== Macaca fascicularis Charged multivesicular body protein 5 (CHMP5) ==

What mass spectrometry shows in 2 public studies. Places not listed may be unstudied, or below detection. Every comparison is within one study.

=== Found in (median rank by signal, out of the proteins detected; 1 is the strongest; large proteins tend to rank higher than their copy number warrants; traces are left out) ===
• cerebral cortex	no. 2300 of 5300 (1 study)
• spinal cord	no. 2700 of 5200 (1 study)

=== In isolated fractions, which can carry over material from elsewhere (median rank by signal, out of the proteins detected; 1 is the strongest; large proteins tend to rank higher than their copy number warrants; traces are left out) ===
• cerebral cortex, synaptosomes	no. 960 of 7900 (1 study)